**Ovis aries ACTR2 Actin-related protein 2**

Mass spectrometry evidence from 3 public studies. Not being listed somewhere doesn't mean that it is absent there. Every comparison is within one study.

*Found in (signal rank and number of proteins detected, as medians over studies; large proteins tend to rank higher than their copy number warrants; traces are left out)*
lymphatic muscle cells — #250 of 770 (1 study)
liver — #890 of 4800 (1 study)

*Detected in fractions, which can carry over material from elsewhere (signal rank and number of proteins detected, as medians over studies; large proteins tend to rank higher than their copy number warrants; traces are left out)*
amniotic epithelial cells, culture medium — #500 of 2400 (1 study)
amniotic epithelial cells, microvesicle-depleted culture medium — #480 of 2100 (1 study)